PA14_18640 – Putative oxidoreductase, molybdopterin-binding in Pseudomonas aeruginosa

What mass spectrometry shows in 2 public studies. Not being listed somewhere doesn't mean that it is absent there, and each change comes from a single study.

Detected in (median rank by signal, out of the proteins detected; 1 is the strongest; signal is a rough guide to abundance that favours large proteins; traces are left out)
  pellicle biofilm	rank 320 of 1800 (1 study)
  cultured cells	rank 2200 of 4400 (1 study)

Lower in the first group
  nutrient-replete growth vs 48 h nitrogen starvation, in Pseudomonas aeruginosa UCBPP-PA14 cells in MOPS minimal medium: 23x (n=4)